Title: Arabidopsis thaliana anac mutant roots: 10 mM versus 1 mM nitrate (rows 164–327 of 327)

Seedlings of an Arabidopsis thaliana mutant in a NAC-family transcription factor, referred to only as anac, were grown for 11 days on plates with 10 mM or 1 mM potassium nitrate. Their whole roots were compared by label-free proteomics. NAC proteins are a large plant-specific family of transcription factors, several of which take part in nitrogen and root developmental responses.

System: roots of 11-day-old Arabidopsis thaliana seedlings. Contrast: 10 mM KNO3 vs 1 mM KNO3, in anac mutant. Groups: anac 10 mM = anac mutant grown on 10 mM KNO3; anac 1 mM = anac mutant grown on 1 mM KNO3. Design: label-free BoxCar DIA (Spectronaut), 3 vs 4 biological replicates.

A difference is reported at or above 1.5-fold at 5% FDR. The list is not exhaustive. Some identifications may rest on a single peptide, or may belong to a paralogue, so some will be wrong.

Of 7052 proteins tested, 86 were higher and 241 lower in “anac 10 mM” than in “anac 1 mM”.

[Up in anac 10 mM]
  MCCA, Methylcrotonoyl-CoA carboxylase subunit alpha, mitochondrial: 1.5-fold, 3/3 agree
  At4g01870, tolB protein-like protein: 1.5-fold, 3/3 agree
  SDR3b, Short-chain dehydrogenase reductase 3b: 1.5-fold, 3/3 agree
  CKA2, Casein kinase II subunit alpha-2: 1.5-fold, 3/3 agree
  At2g28450, Zinc finger CCCH domain-containing protein 24: 1.5-fold, 3/3 agree

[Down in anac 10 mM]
  NAT5, Nucleobase-ascorbate transporter 5: 2.5-fold, 3/3 agree
  PP2A8, Protein PHLOEM PROTEIN 2-LIKE A8: 2.4-fold, 3/3 agree
  At1g30700, Berberine bridge enzyme-like 8: 2.4-fold, 3/3 agree
  At1g06840, Probable LRR receptor-like serine/threonine-protein kinase At1g06840: 2.4-fold, 3/3 agree
  PER51, Peroxidase 51: 2.4-fold, 3/3 agree
  NPF8.1, Protein NRT1/ PTR FAMILY 8.1: 2.4-fold, 3/3 agree
  ABCA7, ABC transporter A family member 7: 2.4-fold, 3/3 agree
  ARD3, Acireductone dioxygenase 3: 2.4-fold, 3/3 agree
  At1g27030, 2-oxoadipate dioxygenase/decarboxylase: 2.4-fold, 3/3 agree
  RLP32, Receptor-like protein 32: 2.4-fold, 3/3 agree
  F6'H1, Feruloyl CoA ortho-hydroxylase 1: 2.4-fold, 3/3 agree
  RGLG5, E3 ubiquitin-protein ligase RGLG5: 2.4-fold, 3/3 agree
  OPR2, 12-oxophytodienoate reductase 2: 2.3-fold, 3/3 agree
  DJ1E, DJ-1 protein homolog E: 2.3-fold, 3/3 agree
  At1g02360, Chitinase family protein: 2.3-fold, 3/3 agree
  CAD5, Cinnamyl alcohol dehydrogenase 5: 2.3-fold, 3/3 agree
  FAHD1, Oxaloacetate tautomerase FAHD1, mitochondrial: 2.3-fold, 3/3 agree
  IPS1, Inositol-3-phosphate synthase isozyme 1: 2.3-fold, 3/3 agree
  GLN1-4, Glutamine synthetase cytosolic isozyme 1-4: 2.3-fold, 3/3 agree
  At5g10770, Aspartyl protease family protein At5g10770: 2.3-fold, 3/3 agree
  PDF2.3, Defensin-like protein 1: 2.3-fold, 3/3 agree
  FACT, Fatty alcohol:caffeoyl-CoA acyltransferase: 2.2-fold, 3/3 agree
  FAR5, Probable fatty acyl-CoA reductase 5: 2.2-fold, 3/3 agree
  GPAT4, Glycerol-3-phosphate 2-O-acyltransferase 4: 2.2-fold, 3/3 agree
  ABCC3, ABC transporter C family member 3: 2.2-fold, 3/3 agree
  At3g26380, Melibiase family protein: 2.2-fold, 3/3 agree
  At5g21105, Plant L-ascorbate oxidase: 2.2-fold, 3/3 agree
  MRSA2, Peptide methionine sulfoxide reductase A2: 2.2-fold, 3/3 agree
  AT4G00860, monopolar spindle protein (DUF1138): 2.1-fold, 3/3 agree
  LAC5, Laccase-5: 2.1-fold, 3/3 agree
  At3g09470, UNC93-like protein 3: 2.1-fold, 3/3 agree
  PFK7, ATP-dependent 6-phosphofructokinase 7: 2.1-fold, 3/3 agree
  PAL4, Phenylalanine ammonia-lyase 4: 2.1-fold, 3/3 agree
  At3g04480, endoribonuclease: 2.1-fold, 3/3 agree
  LAC3, Laccase-3: 2.1-fold, 3/3 agree
  LECRK11, Putative L-type lectin-domain containing receptor kinase I.1: 2.1-fold, 3/3 agree
  GSTU24, Glutathione S-transferase U24: 2.1-fold, 3/3 agree
  At1g09400, Putative 12-oxophytodienoate reductase-like protein 1: 2.1-fold, 3/3 agree
  AMT1-1, Ammonium transporter 1 member 1: 2.1-fold, 3/3 agree
  UGT71C1, Flavonol 3-O-glucosyltransferase UGT71C1: 2-fold, 3/3 agree
  4CL2, 4-coumarate--CoA ligase 2: 2-fold, 3/3 agree
  ALDH2C4, Aldehyde dehydrogenase family 2 member C4: 2-fold, 3/3 agree
  RBOHD, Respiratory burst oxidase homolog protein D: 2-fold, 3/3 agree
  PER30, Peroxidase 30: 2-fold, 3/3 agree
  TIC55, Protein TIC 55, chloroplastic: 2-fold, 3/3 agree
  CRK25, Cysteine-rich receptor-like protein kinase 25: 2-fold, 3/3 agree
  LAC7, Laccase-7: 2-fold, 3/3 agree
  dVPE, Vacuolar-processing enzyme delta-isozyme: 2-fold, 3/3 agree
  RPE, Ribulose-5-phosphate-3-epimerase, chloroplastic: 2-fold, 3/3 agree
  MSRA1, Peptide methionine sulfoxide reductase A1: 2-fold, 3/3 agree
  SCPL20, Serine carboxypeptidase-like 20: 2-fold, 3/3 agree
  PAL2, Phenylalanine ammonia-lyase 2: 2-fold, 3/3 agree
  At5g23840, MD-2-related lipid recognition domain-containing protein: 2-fold, 3/3 agree
  DOX1, Alpha-dioxygenase 1: 2-fold, 3/3 agree
  UGT89B1, Flavonol 3-O-glucosyltransferase UGT89B1: 2-fold, 3/3 agree
  At1g55265, DUF538 family protein%2C putative (Protein of unknown function%2C DUF538): 2-fold, 3/3 agree
  PUP18, Probable purine permease 18: 2-fold, 3/3 agree
  At1g55450, S-adenosyl-L-methionine-dependent methyltransferases superfamily protein: 2-fold, 3/3 agree
  2ODDC23.1, Homoarginine-6-hydroxylase 2-ODD-C23.1: 2-fold, 3/3 agree
  CSD2, Superoxide dismutase [Cu-Zn] 2, chloroplastic: 1.9-fold, 3/3 agree
  At2g41040, Uncharacterized methyltransferase At2g41040, chloroplastic: 1.9-fold, 3/3 agree
  At5g17000, Zinc-binding dehydrogenase family protein: 1.9-fold, 3/3 agree
  At4g32940, Vacuolar-processing enzyme gamma-isozyme: 1.9-fold, 3/3 agree
  At4g28940, Phosphorylase superfamily protein: 1.9-fold, 3/3 agree
  At5g64250, Aldolase-type TIM barrel family protein: 1.9-fold, 3/3 agree
  ICP55, Intermediate cleaving peptidase 55, mitochondrial: 1.9-fold, 3/3 agree
  RD19C, Probable cysteine protease RD19C: 1.9-fold, 3/3 agree
  RBL2, RHOMBOID-like protein 2: 1.9-fold, 3/3 agree
  AHK3, Histidine kinase 3: 1.9-fold, 3/3 agree
  SYP52, Syntaxin-52: 1.9-fold, 3/3 agree
  At1g08160, Uncharacterized protein At1g08160: 1.9-fold, 3/3 agree
  PDC2, Pyruvate decarboxylase 2: 1.9-fold, 3/3 agree
  At4g06744, Uncharacterized protein At4g06744: 1.8-fold, 3/3 agree
  At4g27740, Protein yippee-like At4g27740: 1.8-fold, 3/3 agree
  NHL3, NDR1/HIN1-like protein 3: 1.8-fold, 3/3 agree
  CRRSP38, Cysteine-rich repeat secretory protein 38: 1.8-fold, 3/3 agree
  NLP3, Omega-amidase, chloroplastic: 1.8-fold, 3/3 agree
  At1g75280, Isoflavone reductase homolog P3: 1.8-fold, 3/3 agree
  PGL4, Probable 6-phosphogluconolactonase 4: 1.8-fold, 3/3 agree
  CYCLASE1, Cyclase-like protein 1: 1.8-fold, 3/3 agree
  COQ3, Ubiquinone biosynthesis O-methyltransferase, mitochondrial: 1.8-fold, 3/3 agree
  At1g23440, Peptidase C15%2C pyroglutamyl peptidase I-like protein: 1.8-fold, 3/3 agree
  BGLU15, Beta-glucosidase 15: 1.8-fold, 3/3 agree
  At2g36410, transcriptional activator (DUF662): 1.8-fold, 3/3 agree
  AT4G16450, NADH-ubiquinone oxidoreductase: 1.8-fold, 3/3 agree
  At4g15390, HXXXD-type acyl-transferase family protein: 1.8-fold, 3/3 agree
  At1g02020, nitroreductase family protein: 1.8-fold, 3/3 agree
  RD21A, Cysteine proteinase RD21A: 1.8-fold, 3/3 agree
  SKS1, Monocopper oxidase-like protein SKS1: 1.8-fold, 3/3 agree
  MO2, Monooxygenase 2: 1.8-fold, 3/3 agree
  GLO5, Glycolate oxidase 3: 1.8-fold, 3/3 agree
  NUDT1, Nudix hydrolase 1: 1.7-fold, 3/3 agree
  FAD-OXR, Berberine bridge enzyme-like 22: 1.7-fold, 3/3 agree
  CLC-B, Chloride channel protein CLC-b: 1.7-fold, 3/3 agree
  SYP122, Syntaxin-122: 1.7-fold, 3/3 agree
  GSTU7, Glutathione S-transferase U7: 1.7-fold, 3/3 agree
  MSRA3, Peptide methionine sulfoxide reductase A3: 1.7-fold, 3/3 agree
  At5g24100, Inactive leucine-rich repeat receptor-like serine/threonine-protein kinase At5g24100: 1.7-fold, 3/3 agree
  CRK11, Cysteine-rich receptor-like protein kinase 11: 1.7-fold, 3/3 agree
  At3g14920, Peptide-N4-(N-acetyl-beta-glucosaminyl)asparagine amidase A protein: 1.7-fold, 3/3 agree
  UGT73B3, UDP-glycosyltransferase 73B3: 1.7-fold, 3/3 agree
  TPK1, Thiamine pyrophosphokinase 1: 1.7-fold, 3/3 agree
  GDPD5, Glycerophosphodiester phosphodiesterase GDPD5: 1.7-fold, 3/3 agree
  At2g47710, Adenine nucleotide alpha hydrolases-like superfamily protein: 1.7-fold, 3/3 agree
  SCPL28, Serine carboxypeptidase-like 28: 1.7-fold, 3/3 agree
  OMT1, Flavone 3'-O-methyltransferase 1: 1.7-fold, 3/3 agree
  ATR2, NADPH--cytochrome P450 reductase 2: 1.7-fold, 3/3 agree
  PAP2, Probable plastid-lipid-associated protein 2, chloroplastic: 1.7-fold, 3/3 agree
  PLDDELTA, Phospholipase D delta: 1.7-fold, 3/3 agree
  At3g12800, Peroxisomal 2,4-dienoyl-CoA reductase [(3E)-enoyl-CoA-producing]: 1.7-fold, 3/3 agree
  CXE18, Probable carboxylesterase 18: 1.7-fold, 3/3 agree
  At1g19450, Sugar transporter ERD6-like 4: 1.7-fold, 3/3 agree
  4CLL5, Peroxisomal OPC-8:0-CoA ligase 1: 1.7-fold, 3/3 agree
  ABCC1, ABC transporter C family member 1: 1.7-fold, 3/3 agree
  At5g23830, MD-2-related lipid recognition domain-containing protein: 1.7-fold, 3/3 agree
  At5g55960, transmembrane protein C9orf5 protein: 1.7-fold, 3/3 agree
  At1g17620, Late embryogenesis abundant (LEA) hydroxyproline-rich glycoprotein family: 1.7-fold, 3/3 agree
  2MMP, Metalloendoproteinase 2-MMP: 1.7-fold, 3/3 agree
  ABCC2, ABC transporter C family member 2: 1.6-fold, 3/3 agree
  BHLH36, Transcription factor bHLH36: 1.6-fold, 3/3 agree
  CAT3, Catalase-3: 1.6-fold, 3/3 agree
  CYP89A2, Cytochrome P450 89A2: 1.6-fold, 3/3 agree
  At1g51890, Probable LRR receptor-like protein kinase At1g51890: 1.6-fold, 3/3 agree
  MS2, 5-methyltetrahydropteroyltriglutamate--homocysteine methyltransferase 2: 1.6-fold, 3/3 agree
  PME3, Pectinesterase/pectinesterase inhibitor 3: 1.6-fold, 3/3 agree
  GSTZ1, Glutathione S-transferase Z1: 1.6-fold, 3/3 agree
  GSTU25, Glutathione S-transferase U25: 1.6-fold, 3/3 agree
  LOX1, Linoleate 9S-lipoxygenase 1: 1.6-fold, 3/3 agree
  UAH, Ureidoglycolate hydrolase: 1.6-fold, 3/3 agree
  APA1, Aspartic proteinase A1: 1.6-fold, 3/3 agree
  DGK3, Diacylglycerol kinase 3: 1.6-fold, 3/3 agree
  At4g15610, CASP-like protein 1D1: 1.6-fold, 3/3 agree
  At2g44790, Uclacyanin-2: 1.6-fold, 3/3 agree
  AT3G54200, Late embryogenesis abundant (LEA) hydroxyproline-rich glycoprotein family: 1.6-fold, 3/3 agree
  COX15, Heme A synthase COX15: 1.6-fold, 3/3 agree
  At4g31170, Protein kinase superfamily protein: 1.6-fold, 3/3 agree
  DIR6, Dirigent protein 6: 1.6-fold, 3/3 agree
  MEE23, Monolignol oxidoreductase AtBBE-like 15: 1.6-fold, 3/3 agree
  CCR1, Cinnamoyl-CoA reductase 1: 1.6-fold, 3/3 agree
  GLU2, Ferredoxin-dependent glutamate synthase 2, chloroplastic: 1.6-fold, 3/3 agree
  At1g60730, Probable aldo-keto reductase 5: 1.6-fold, 3/3 agree
  ALEU, Thiol protease aleurain: 1.6-fold, 3/3 agree
  UGT71C2, UDP-glycosyltransferase 71C2: 1.6-fold, 3/3 agree
  NADP-ME1, NADP-dependent malic enzyme 1: 1.6-fold, 3/3 agree
  BXL7, Probable beta-D-xylosidase 7: 1.5-fold, 3/3 agree
  GSTF4, Glutathione S-transferase F4: 1.5-fold, 3/3 agree
  NAD7, NADH dehydrogenase [ubiquinone] iron-sulfur protein 2: 1.5-fold, 3/3 agree
  SBT1.6, Subtilisin-like protease SBT1.6: 1.5-fold, 3/3 agree
  GLX2-1, Hydroxyacylglutathione hydrolase 1, mitochondrial: 1.5-fold, 3/3 agree
  At5g48380, Probably inactive leucine-rich repeat receptor-like protein kinase At5g48380: 1.5-fold, 3/3 agree
  DRT102, DNA damage-repair/toleration protein DRT102: 1.5-fold, 3/3 agree
  ABCC10, ABC transporter C family member 10: 1.5-fold, 3/3 agree
  NMT1, Phosphoethanolamine N-methyltransferase 1: 1.5-fold, 3/3 agree
  FUT4, Probable fucosyltransferase 4: 1.5-fold, 3/3 agree
  NPF5.16, Protein NRT1/ PTR FAMILY 5.16: 1.5-fold, 3/3 agree
  GSTU8, Glutathione S-transferase U8: 1.5-fold, 3/3 agree
  At3g13930, Dihydrolipoyllysine-residue acetyltransferase component 2 of pyruvate dehydrogenase complex, mitochondrial: 1.5-fold, 3/3 agree
  PFK5, ATP-dependent 6-phosphofructokinase 5, chloroplastic: 1.5-fold, 3/3 agree
  SWEET16, Bidirectional sugar transporter SWEET16: 1.5-fold, 3/3 agree